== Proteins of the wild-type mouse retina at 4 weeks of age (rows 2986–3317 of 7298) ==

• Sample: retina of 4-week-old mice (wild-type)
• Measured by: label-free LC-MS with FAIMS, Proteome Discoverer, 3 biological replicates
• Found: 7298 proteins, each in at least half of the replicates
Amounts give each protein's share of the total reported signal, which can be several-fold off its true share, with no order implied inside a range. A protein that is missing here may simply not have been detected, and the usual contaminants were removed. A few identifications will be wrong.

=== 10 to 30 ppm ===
• Mitochondrial potassium channel ATP-binding subunit (Abcb8)
• Acyl-coenzyme A thioesterase 13 (Acot13)
• Disintegrin and metalloproteinase domain-containing protein 22 (Adam22)
• Adenylate cyclase type 8 (Adcy8)
• Adhesion G protein-coupled receptor L1 (Adgrl1)
• Mitochondrial inner membrane m-AAA protease component AFG3L1 (Afg3l1)
• Alkyldihydroxyacetonephosphate synthase, peroxisomal (Agps)
• Axin interactor, dorsalization-associated protein (Aida)
• AH receptor-interacting protein (Aip)
• A-kinase anchor protein 1, mitochondrial (Akap1)
• A-kinase anchor protein 8 (Akap8)
• Aldose reductase-related protein 2 (Akr1b8)
• RAC-beta serine/threonine-protein kinase (Akt2)
• AKT-interacting protein (Aktip)
• Alpha-methylacyl-CoA racemase (Amacr)
• Anaphase-promoting complex subunit 4 (Anapc4)
• Anaphase-promoting complex subunit 5 (Anapc5)
• Serine/threonine-protein phosphatase 6 regulatory ankyrin repeat subunit A (Ankrd28)
• AP-3 complex subunit mu-1 (Ap3m1)
• Amyloid beta precursor protein binding family B member 1 (Apbb1)
• Arfaptin-2 (Arfip2)
• Rho guanine nucleotide exchange factor 18 (Arhgef18)
• AT-rich interactive domain-containing protein 2 (Arid2)
• Armadillo repeat-containing protein 1 (Armc1)
• Armadillo repeat-containing protein 6 (Armc6)
• Arpin (Arpin)
• Beta-arrestin-2 (Arrb2)
• Ubiquitin-like-conjugating enzyme ATG3 (Atg3)
• Atlastin-3 (Atl3)
• Mitochondrial chaperone BCS1 (Bcs1l)
• Flavin reductase (NADPH) (Blvrb)
• Golgi-resident adenosine 3',5'-bisphosphate 3'-phosphatase (Bpnt2)
• Guanine nucleotide exchange factor C9orf72 homolog (C9orf72)
• Carbonic anhydrase-related protein (Ca8)
• Voltage-dependent calcium channel gamma-3 subunit (Cacng3)
• Cell adhesion molecule 4 (Cadm4)
• Calpain-1 catalytic subunit (Capn1)
• Calpain-7 (Capn7)
• Histone-arginine methyltransferase CARM1 (Carm1)
• Coiled-coil and C2 domain-containing protein 1B (Cc2d1b)
• CDK5 regulatory subunit-associated protein 3 (Cdk5rap3)
• CUGBP Elav-like family member 4 (Celf4)
• MICOS complex subunit Mic25 (Chchd6)
• Charged multivesicular body protein 6 (Chmp6)
• H(+)/Cl(-) exchange transporter 7 (Clcn7)
• CKLF-like MARVEL transmembrane domain-containing protein 4 (Cmtm4)
• Cyclic nucleotide-gated channel alpha-3 (Cnga3)
• Metal transporter CNNM3 (Cnnm3)
• Metal transporter CNNM4 (Cnnm4)
• Consortin (Cnst)
• Conserved oligomeric Golgi complex subunit 8 (Cog8)
• COP9 signalosome complex subunit 7b (Cops7b)
• Coatomer subunit zeta-1 (Copz1)
• Cytochrome c oxidase subunit 4 isoform 2, mitochondrial (Cox4i2)
• Cytochrome c oxidase subunit 6B1 (Cox6b1)
• Copine-1 (Cpne1)
• Serine/threonine-protein phosphatase CPPED1 (Cpped1)
• Palmitoyl thioesterase CPT1C (Cpt1c)
• Protein crumbs homolog 2 (Crb2)
• Histone lysine acetyltransferase CREBBP (Crebbp)
• Gamma-crystallin D (Crygd)
• Gamma-crystallin N (Crygn)
• Copper homeostasis protein cutC homolog (Cutc)
• Coxsackievirus and adenovirus receptor homolog (Cxadr)
• Lanosterol 14-alpha demethylase (Cyp51a1)
• Cytohesin-3 (Cyth3)
• Drebrin (Dbn1)
• DDB1- and CUL4-associated factor 7 (Dcaf7)
• Dynactin subunit 3 (Dctn3)
• ATP-dependent RNA helicase DDX39A (Ddx39a)
• Differentially expressed in FDCP 8 (Def8)
• Diacylglycerol kinase eta (Dgkh)
• D-glutamate cyclase, mitochondrial (Dglucy)
• Dehydrogenase/reductase SDR family member 7B (Dhrs7b)
• DNA methyltransferase 1-associated protein 1 (Dmap1)
• DnaJ homolog subfamily C member 16 (Dnajc16)
• Dedicator of cytokinesis protein 4 (Dock4)
• D-aminoacyl-tRNA deacylase 1 (Dtd1)
• Dual specificity protein phosphatase 3 (Dusp3)
• Etoposide-induced protein 2.4 (Ei24)
• Eukaryotic translation initiation factor 4B (Eif4b)
• Endosome/lysosome-associated apoptosis and autophagy regulator family member 2 (Elapor2)
• ER membrane protein complex subunit 2 (Emc2)
• Emerin (Emd)
• Ephrin type-A receptor 4 (Epha4)
• Epidermal growth factor receptor substrate 15 (Eps15)
• ERI1 exoribonuclease 3 (Eri3)
• Exocyst complex component 6 (Exoc6)
• Nuclease EXOG, mitochondrial (Exog)
• Exosome complex exonuclease RRP42 (Exosc7)
• Exosome complex component RRP45 (Exosc9)
• Fatty-acid amide hydrolase 1 (Faah)
• Protein flightless-1 homolog (Flii)
• Flotillin-1 (Flot1)
• RNA-binding protein FXR2 (Fxr2)
• Glucose-6-phosphatase 3 (G6pc3)
• Gamma-aminobutyric acid receptor subunit gamma-2 (Gabrg2)
• Galactose mutarotase (Galm)
• Polypeptide N-acetylgalactosaminyltransferase 14 (Galnt14)
• Neuromodulin (Gap43)
• 2-amino-3-ketobutyrate coenzyme A ligase, mitochondrial (Gcat)
• Golgi to ER traffic protein 4 homolog (Get4)
• Gamma-glutamylcyclotransferase (Ggct)
• Beta-galactosidase (Glb1)
• Guanine nucleotide-binding protein G(T) subunit gamma-T1 (Gngt1)
• Dihydroxyacetone phosphate acyltransferase (Gnpat)
• Golgin subfamily A member 3 (Golga3)
• Vesicle transport protein GOT1B (Golt1b)
• Protein GPR107 (Gpr107)
• Metabotropic glycine receptor (Gpr158)
• Metabotropic glutamate receptor 1 (Grm1)
• Genetic suppressor element 1 (Gse1)
• Glutathione S-transferase Mu 7 (Gstm7)
• Glutathione S-transferase theta-2 (Gstt2)
• Hepatoma-derived growth factor-related protein 2 (Hdgfl2)
• E3 ubiquitin-protein ligase HERC2 (Herc2)
• Protein HID1 (Hid1)
• Adenosine 5'-monophosphoramidase HINT2 (Hint2)
• Helicase-like transcription factor (Hltf)
• Porphobilinogen deaminase (Hmbs)
• Heparan sulfate 2-O-sulfotransferase 1 (Hs2st1)
• Estradiol 17-beta-dehydrogenase 11 (Hsd17b11)
• (3R)-3-hydroxyacyl-CoA dehydrogenase (Hsd17b8)
• Hydroxysteroid dehydrogenase-like protein 2 (Hsdl2)
• Hyccin 2 (Hycc2)
• Intraflagellar transport protein 122 homolog (Ift122)
• Intraflagellar transport protein 172 homolog (Ift172)
• Scaffold protein ILK (Ilk)
• Importin-13 (Ipo13)
• KICSTOR complex protein ITFG2 (Itfg2)
• Tyrosine-protein kinase JAK1 (Jak1)
• Junctional adhesion molecule C (Jam3)
• Katanin p80 WD40 repeat-containing subunit B1 (Katnb1)
• A-type voltage-gated potassium channel KCND3 (Kcnd3)
• Lysine-specific demethylase 5C (Kdm5c)
• Kinesin light chain 2 (Klc2)
• Kelch-like protein 22 (Klhl22)
• Kelch-like protein 36 (Klhl36)
• Importin subunit alpha-5 (Kpna1)
• L-2-hydroxyglutarate dehydrogenase, mitochondrial (L2hgdh)
• Lysosome-associated membrane glycoprotein 5 (Lamp5)
• Delta(14)-sterol reductase LBR (Lbr)
• Phospholysine phosphohistidine inorganic pyrophosphate phosphatase (Lhpp)
• DNA ligase 1 (Lig1)
• U6 snRNA-associated Sm-like protein LSm6 (Lsm6)
• E3 ubiquitin-protein ligase listerin (Ltn1)
• Putative RNA-binding protein Luc7-like 1 (Luc7l)
• ADP-ribose glycohydrolase MACROD1 (Macrod1)
• Melanoma-associated antigen D1 (Maged1)
• Dolichyl-diphosphooligosaccharide--protein glycosyltransferase subunit MAGT1 (Magt1)
• Dual specificity mitogen-activated protein kinase kinase 7 (Map2k7)
• Mitogen-activated protein kinase kinase kinase kinase 4 (Map4k4)
• Serine/threonine-protein kinase MARK1 (Mark1)
• Myc-associated zinc finger protein (Maz)
• Cell surface glycoprotein MUC18 (Mcam)
• Guanine nucleotide exchange factor DBS (Mcf2l)
• Malignant T-cell-amplified sequence 1 (Mcts1)
• NADP-dependent malic enzyme, mitochondrial (Me3)
• Enoyl-[acyl-carrier-protein] reductase, mitochondrial (Mecr)
• Mediator of RNA polymerase II transcription subunit 23 (Med23)
• Methionine aminopeptidase 1 (Metap1)
• Mitochondrial fission factor (Mff)
• Glutathione S-transferase 3, mitochondrial (Mgst3)
• Muskelin (Mkln1)
• Small ribosomal subunit protein mS23 (Mrps23)
• Small ribosomal subunit protein mS27 (Mrps27)
• Small ribosomal subunit protein mS34 (Mrps34)
• Cytochrome b (Mt-Cyb)
• Translation initiation factor IF-2, mitochondrial (Mtif2)
• Microtubule-associated tumor suppressor candidate 2 homolog (Mtus2)
• Nucleosome assembly protein 1-like 4 (Nap1l4)
• Gamma-soluble NSF attachment protein (Napg)
• Probable N-acetyltransferase 14 (Nat14)
• Protein NDRG4 (Ndrg4)
• NADH dehydrogenase [ubiquinone] 1 alpha subcomplex subunit 2 (Ndufa2)
• NADH dehydrogenase [ubiquinone] 1 alpha subcomplex subunit 5 (Ndufa5)
• Complex I intermediate-associated protein 30, mitochondrial (Ndufaf1)
• Neurofilament light polypeptide (Nefl)
• Na(+)/H(+) exchange regulatory cofactor NHE-RF1 (Nherf1)
• Polynucleotide 5'-hydroxyl-kinase NOL9 (Nol9)
• Nitric oxide synthase-interacting protein (Nosip)
• Nuclear receptor-binding protein 2 (Nrbp2)
• Sterol-4-alpha-carboxylate 3-dehydrogenase, decarboxylating (Nsdhl)
• 7-methylguanosine phosphate-specific 5'-nucleotidase (Nt5c3b)
• Uridine diphosphate glucose pyrophosphatase NUDT14 (Nudt14)
• Diphosphoinositol polyphosphate phosphohydrolase 2 (Nudt4)
• Protein odr-4 homolog (Odr4)
• Prolyl 3-hydroxylase OGFOD1 (Ogfod1)
• Opioid growth factor receptor-like protein 1 (Ogfrl1)
• Protein OS-9 (Os9)
• Oxysterol-binding protein-related protein 11 (Osbpl11)
• Serine/threonine-protein kinase PAK 1 (Pak1)
• Serine/threonine-protein kinase PAK 5 (Pak5)
• Partitioning defective 6 homolog beta (Pard6b)
• Poly [ADP-ribose] polymerase 2 (Parp2)
• Programmed cell death protein 4 (Pdcd4)
• Phosducin-like protein (Pdcl)
• Dual specificity calcium/calmodulin-dependent 3',5'-cyclic nucleotide phosphodiesterase 1C (Pde1c)
• Myomegalin (Pde4dip)
• Peroxisomal membrane protein PEX14 (Pex14)
• Peroxisomal targeting signal 1 receptor (Pex5)
• PiggyBac transposable element-derived protein 5 (Pgbd5)
• 6-phosphogluconolactonase (Pgls)
• Membrane-associated progesterone receptor component 2 (Pgrmc2)
• Phagosome assembly factor 1 (Phaf1)
• Phosphatidylinositol 4-kinase type 2-alpha (Pi4k2a)
• GPI-anchor transamidase (Pigk)
• Peptidyl-prolyl cis-trans isomerase NIMA-interacting 4 (Pin4)
• Phosphatidylinositol 4-phosphate 5-kinase type-1 alpha (Pip5k1a)
• 5'-3' exonuclease PLD3 (Pld3)
• Pleckstrin homology domain-containing family B member 1 (Plekhb1)
• GDP-fucose protein O-fucosyltransferase 1 (Pofut1)
• DNA polymerase delta subunit 2 (Pold2)
• DNA polymerase lambda (Poll)
• Protein O-linked-mannose beta-1,4-N-acetylglucosaminyltransferase 2 (Pomgnt2)
• Serum paraoxonase/arylesterase 1 (Pon1)
• Protein phosphatase 1 regulatory subunit 12A (Ppp1r12a)
• Serine/threonine-protein phosphatase 2A 56 kDa regulatory subunit alpha isoform (Ppp2r5a)
• Protein kinase C zeta type (Prkcz)
• Protein arginine N-methyltransferase 7 (Prmt7)
• Protein arginine N-methyltransferase 8 (Prmt8)
• Protein PRRC1 (Prrc1)
• Protein prune homolog 2 (Prune2)
• Proteasome assembly chaperone 2 (Psmg2)
• N-acetyltaurine hydrolase (Pter)
• Pseudouridylate synthase 7 homolog (Pus7)
• Periodic tryptophan protein 1 homolog (Pwp1)
• PX domain-containing protein kinase-like protein (Pxk)
• Ester hydrolase C11orf54 homolog (Q91V76)
• Geranylgeranyl transferase type-2 subunit beta (Rabggtb)
• Ras-specific guanine nucleotide-releasing factor RalGPS2 (Ralgps2)
• Retinal homeobox protein Rx (Rax)
• RNA binding protein fox-1 homolog 2 (Rbfox2)
• Retinoblastoma-like protein 2 (Rbl2)
• RNA-binding motif protein, X chromosome (Rbmx)
• Receptor expression-enhancing protein 2 (Reep2)
• RalBP1-associated Eps domain-containing protein 1 (Reps1)
• Reticulophagy regulator 2 (Retreg2)
• Replication factor C subunit 1 (Rfc1)
• RING finger protein 214 (Rnf214)
• E3 ubiquitin-protein ligase RNF25 (Rnf25)
• Large ribosomal subunit protein eL43 (Rpl37a)
• Small ribosomal subunit protein eS24 (Rps24)
• RRP12-like protein (Rrp12)
• RNA transcription, translation and transport factor protein (RTRAF)
• RUS family member 1 (Rusf1)
• Protein Smaug homolog 2 (Samd4b)
• Histone deacetylase complex subunit SAP130 (Sap130)
• Small COPII coat GTPase SAR1A (Sar1a)
• Sarcosine dehydrogenase, mitochondrial (Sardh)
• SR-related and CTD-associated factor 4 (Scaf4)
• Stromal cell-derived factor 2 (Sdf2)
• Selenoprotein H (Selenoh)
• O-phosphoseryl-tRNA(Sec) selenium transferase (Sepsecs)
• Histone-lysine N-methyltransferase SETD7 (Setd7)
• Sideroflexin-4 (Sfxn4)
• Leucine-rich repeat protein SHOC-2 (Shoc2)
• Solute carrier family 25 member 16 (Slc25a16)
• Mitochondrial basic amino acids transporter (Slc25a29)
• Mitochondrial nicotinamide adenine dinucleotide transporter SLC25A51 (Slc25a51)
• Choline transporter-like protein 1 (Slc44a1)
• Sodium/hydrogen exchanger 1 (Slc9a1)
• Sodium/hydrogen exchanger 7 (Slc9a7)
• Solute carrier organic anion transporter family member 4A1 (Slco4a1)
• Mothers against decapentaplegic homolog 4 (Smad4)
• Stromal membrane-associated protein 2 (Smap2)
• SWI/SNF-related matrix-associated actin-dependent regulator of chromatin subfamily E member 1 (Smarce1)
• Structural maintenance of chromosomes protein 5 (Smc5)
• Beta-synuclein (Sncb)
• U5 small nuclear ribonucleoprotein 40 kDa protein (Snrnp40)
• Alpha-1-syntrophin (Snta1)
• Transcription factor Sp4 (Sp4)
• Cytospin-B (Specc1)
• Signal recognition particle receptor subunit beta (Srprb)
• Serine/threonine-protein kinase 32C (Stk32c)
• Syntaxin-1A (Stx1a)
• Syntaxin-7 (Stx7)
• Small ubiquitin-related modifier 2 (Sumo2)
• Sulfite oxidase, mitochondrial (Suox)
• E3 ubiquitin-protein ligase synoviolin (Syvn1)
• Transcription initiation factor TFIID subunit 1 (Taf1)
• Ribosome quality control complex subunit TCF25 (Tcf25)
• Telomeric repeat-binding factor 2 (Terf2)
• Threonine synthase-like 2 (Thnsl2)
• Mitochondrial import inner membrane translocase subunit Tim29 (Timm29)
• Transketolase-like protein 1 (Tktl1)
• Bax inhibitor 1 (Tmbim6)
• Transmembrane protein 11, mitochondrial (Tmem11)
• Putative divalent cation/proton antiporter TMEM165 (Tmem165)
• Transmembrane protein 205 (Tmem205)
• Protein O-mannosyl-transferase TMEM260 (Tmem260)
• Trimeric intracellular cation channel type A (Tmem38a)
• Transmembrane protein 94 (Tmem94)
• Protein O-mannosyl-transferase TMTC3 (Tmtc3)
• Trafficking protein particle complex subunit 1 (Trappc1)
• Trafficking protein particle complex subunit 5 (Trappc5)
• Tripartite motif-containing protein 67 (Trim67)
• tRNA (guanine(26)-N(2))-dimethyltransferase (Trmt1)
• Elongation factor Ts, mitochondrial (Tsfm)
• E3 ubiquitin-protein ligase TTC3 (Ttc3)
• Tetratricopeptide repeat protein 5 (Ttc5)
• Ubiquitin-conjugating enzyme E2 E1 (Ube2e1)
• Ubiquitin-conjugating enzyme E2 variant 2 (Ube2v2)
• Upstream-binding protein 1 (Ubp1)
• Ubiquitin carboxyl-terminal hydrolase isozyme L5 (Uchl5)
• Ufm1-specific protease 2 (Ufsp2)
• Serine/threonine-protein kinase ULK3 (Ulk3)
• Ubiquinol-cytochrome c reductase complex assembly factor 1 (Uqcc1)
• Ubiquitin carboxyl-terminal hydrolase 25 (Usp25)
• Ubiquitin carboxyl-terminal hydrolase 30 (Usp30)
• Tubulinyl-Tyr carboxypeptidase 1 (Vash1)
• Vezatin (Vezt)
• Spermatogenesis-defective protein 39 homolog (Vipas39)
• Vitamin K epoxide reductase complex subunit 1-like protein 1 (Vkorc1l1)
• Very low-density lipoprotein receptor (Vldlr)
• Vacuole membrane protein 1 (Vmp1)
• Vacuolar protein sorting-associated protein 4B (Vps4b)
• Serine/threonine-protein kinase VRK1 (Vrk1)
• WD repeat and FYVE domain-containing protein 1 (Wdfy1)
• WD repeat-containing protein 18 (Wdr18)
• pre-mRNA 3' end processing protein WDR33 (Wdr33)
• DNA repair protein complementing XP-C cells homolog (Xpc)
• Xyloside xylosyltransferase 1 (Xxylt1)
• Tyrosine--tRNA ligase, mitochondrial (Yars2)
• ATP-dependent zinc metalloprotease YME1L1 (Yme1l1)
• Zinc finger and BTB domain-containing protein 11 (Zbtb11)
• Zinc finger CCCH domain-containing protein 4 (Zc3h4)
• Zinc finger protein 37 (Zfp37)
• Zinc finger MIZ domain-containing protein 1 (Zmiz1)
• Zinc finger protein 219 (Znf219)
• Zinc finger protein 24 (Znf24)
• Zinc finger protein 516 (Znf516)